gamma-Glutamylmethionine

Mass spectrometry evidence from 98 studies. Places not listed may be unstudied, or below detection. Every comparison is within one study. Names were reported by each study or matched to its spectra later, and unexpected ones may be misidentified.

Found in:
blood plasma (Homo sapiens): 13 studies
blood serum (Homo sapiens): 9 studies
blood serum (Mus musculus): 9 studies
blood plasma (Mus musculus): 6 studies
cultured cells (Synechococcus elongatus): 6 studies
feces (Homo sapiens): 5 studies
cecal contents (Mus musculus): 3 studies
blood plasma (Rattus norvegicus): 3 studies
skeletal muscle (Bos taurus): 2 studies
A549 cells (Homo sapiens): 2 studies
lung (Mus musculus): 2 studies
feces (Mus musculus): 2 studies
small intestine contents (Mus musculus): 2 studies
ileum (Mus musculus): 2 studies
cecum (Mus musculus): 2 studies
feces (Rattus norvegicus): 2 studies
feces (microbial community with Mus musculus): 2 studies
onion (Allium cepa): 1 study
edible part (Allium cepa): 1 study
edible part (Allium sativum): 1 study
cultured cells (Amycolatopsis japonicum): 1 study
cultured cells (Calothrix sp.): 1 study
MDCK cells (Canis lupus familiaris): 1 study
cultured cells (Chlorogloeopsis fritschii): 1 study
algal tissue (Dasysiphonia japonica): 1 study
cultured cells (Desmonostoc sp. PCC 7906): 1 study
cultured cells (Fischerella muscicola): 1 study
latex (Hevea brasiliensis): 1 study
saliva (Homo sapiens): 1 study
infant stool (Homo sapiens): 1 study
MDA-MB-231 cells (Homo sapiens): 1 study
colon (Homo sapiens): 1 study
sputum (Homo sapiens): 1 study
blood serum (Homo sapiens with Plasmodium falciparum): 1 study
liver (Homo sapiens): 1 study
ovarian cancer cells (Homo sapiens): 1 study
esophagus (Homo sapiens): 1 study
cerebrospinal fluid (Homo sapiens): 1 study
IMR-90 cells (Homo sapiens): 1 study
cultured cells (Mastigocladus laminosus): 1 study
ileal contents (Mus musculus): 1 study
small intestine (Mus musculus): 1 study
duodenum (Mus musculus): 1 study
brain (Mus musculus): 1 study
spleen (Mus musculus): 1 study
thymus (Mus musculus): 1 study
colon (Mus musculus): 1 study
cecal contents (Mus musculus with Clostridioides difficile): 1 study
blood plasma (Mus musculus with Plasmodium chabaudi): 1 study
cecum (Mus musculus with Escherichia coli): 1 study
cecal contents (Mus musculus with Eggerthella lenta): 1 study
large intestine contents (Mus musculus): 1 study
large intestine contents (Mus musculus with Eggerthella lenta): 1 study
small intestine contents (Mus musculus with Eggerthella lenta): 1 study
cultured kidney cells (Mus musculus): 1 study
colon contents (Mus musculus): 1 study
colon mucosa (Mus musculus): 1 study
proximal small intestine contents (Mus musculus): 1 study
mid small intestine contents (Mus musculus): 1 study
distal small intestine contents (Mus musculus): 1 study
bronchoalveolar lavage fluid (Mus musculus): 1 study
small intestine lumen (Mus sp.): 1 study
cultured cells (Nodularia sphaerocarpa): 1 study
cultured cells (Nostoc punctiforme): 1 study
mixed tissues (Oryza sativa): 1 study
rumen fluid (Ovis aries): 1 study
blood (Papio): 1 study
cultured cells (Phormidium molle): 1 study
cultured cells (Pleurocapsa sp. PCC 7327): 1 study
cultured cells (Pseudomonas aeruginosa): 1 study
hippocampus (Rattus norvegicus): 1 study
right ventricle (Rattus norvegicus): 1 study
kidney (Rattus norvegicus): 1 study
liver (Rattus norvegicus): 1 study
white adipose tissue (Rattus norvegicus): 1 study
cultured cells (Stanieria cyanosphaera): 1 study
cultured cells (Streptomyces nojiriensis): 1 study
cultured cells (Synechocystis sp.): 1 study
cultured cells (Trichormus variabilis): 1 study
seawater (microbial community): 1 study
stromatolite (microbial community): 1 study
sewage sludge (microbial community): 1 study
feces (microbial community with Varecia variegata): 1 study
river water (microbial community): 1 study
small intestine lumen (microbial community with Homo sapiens): 1 study
stool (microbial community with Homo sapiens): 1 study
feces (microbial community with Homo sapiens): 1 study

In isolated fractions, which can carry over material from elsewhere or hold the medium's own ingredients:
river water, PPL-extractable dissolved organic matter (microbial community): 1 study

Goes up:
human A549 lung cancer cells with doxycycline-inducible NRF2 shRNA and shRNA-resistant full-length NRF2 | doxycycline (endogenous NRF2 knockdown, full-length NRF2 rescue) vs no doxycycline | 2x (n=4)
serum of male C57BL/6 STAM-model mice at 10 weeks of age | STZ plus high-fat diet (STAM) vs control at 10 weeks of age | 2.9x (n=5)
cecal content of cefoperazone-treated adult C57BL/6 mice | 30 h after C. difficile challenge vs before challenge | 2.7x (n=7)
esophageal mucosa tissue from people with or without esophageal squamous cell carcinoma | early stage ESCC tumour vs normal tissue | 1.8x (n=16)
right ventricular free wall of adult male rats | monocrotaline with vehicle vs control | 2.4x (n=10)
cooked pectoralis profundus muscle of Black Angus cattle | pasture-finished vs grain-finished | 2x (n=18)

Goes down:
blood plasma of healthy adults with overweight or obesity | low-dose glucagon infusion 4 h vs before infusion | 1.6x (n=11)
blood plasma of healthy adults with overweight or obesity | high-dose glucagon infusion 4 h vs before infusion | 2.4x (n=10)
blood plasma of healthy adults with overweight or obesity | high-dose glucagon infusion 71 h vs before infusion | 1.9x (n=10)
blood plasma of healthy adults with overweight or obesity | low-dose glucagon vs placebo, both at 71 h of infusion | 1.6x (n=10)
blood plasma of healthy adults with overweight or obesity | high-dose glucagon vs placebo, both at 71 h of infusion | 2.1x (n=10)
serum of adult male C57BL/6J mice | ozone vs air exposure, both on normal drinking water | 1.9x (n=8)
serum of adult male C57BL/6J mice | antibiotic cocktail vs normal drinking water, both exposed to air | 1.8x (n=7)
serum of children | Plasmodium falciparum malaria vs before infection | 1.9x (n=99)
serum of mice | 8% hypoxia for 2 days vs normoxia | 2.8x (n=8)
serum of adult male C57BL/6J mice | offspring high-fat diet vs control diet, mothers on control diet | 1.7x (n=7)
serum of patients tested for SARS-CoV-2 | mild COVID-19 vs SARS-CoV-2 negative | 1.9x (n=17)
lung tissue of adult male C57BL/6J mice | antibiotics vs control water, both in air | 1.8x (n=7)
canine MDCK kidney cells | Exoc5 knockdown vs control | 5.2x (n=6)
right ventricular free wall of adult male rats | SC144 vs vehicle, both in monocrotaline rats | 1.9x (n=10)